**5569497 (NADH dehydrogenase [ubiquinone] flavoprotein 1, mitochondrial), Aedes aegypti**

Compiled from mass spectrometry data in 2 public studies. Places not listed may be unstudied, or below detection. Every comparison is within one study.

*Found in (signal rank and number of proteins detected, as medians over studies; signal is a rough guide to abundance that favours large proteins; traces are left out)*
testis (Aedes aegypti with Wolbachia pipientis)	#640 of 2400 (1 study)
embryo (Aedes aegypti with Wolbachia pipientis)	#640 of 1000 (1 study)
larva	#590 of 860 (1 study)